Sus scrofa Vacuolar protein sorting 13 homolog C (VPS13C) [A0A5G2QD22]

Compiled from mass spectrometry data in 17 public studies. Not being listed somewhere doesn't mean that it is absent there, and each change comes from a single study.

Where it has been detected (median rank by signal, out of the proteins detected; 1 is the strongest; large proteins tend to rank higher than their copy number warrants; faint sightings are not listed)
- anterior pituitary cells	rank 870 of 6400 (1 study)
- endometrium	rank 830 of 5100 (1 study)
- caudate nucleus	rank 970 of 5100 (1 study)
- skeletal muscle	rank 920 of 3000 (1 study)
- pancreatic ductal organoids	rank 1700 of 8300 (1 study)
- stomach fundus	rank 1000 of 2400 (1 study)
- pituitary gland	rank 1700 of 6400 (1 study)
- lung lower lobe	rank 1200 of 3200 (1 study)
- left ventricle	rank 1500 of 5000 (1 study)
- left atrium	rank 1600 of 5200 (1 study)
- ileum	rank 1400 of 3300 (1 study)
- oocytes	rank 1100 of 1700 (1 study)
- right atrium	rank 1900 of 5200 (1 study)
- right ventricle	rank 1800 of 5000 (1 study)
- lung upper lobe	rank 1600 of 2900 (1 study)
- lung	rank 2400 of 6100 (1 study)
- pancreas	rank 2500 of 6500 (2 studies, 1500 to 3400)
- liver	rank 2400 of 5600 (1 study)
- kidney	rank 2000 of 3300 (1 study)
- cerebral cortex	rank 2400 of 4600 (1 study)
- longissimus dorsi muscle	rank 3000 of 5100 (1 study)
- lung	rank 3000 of 4600 (1 study)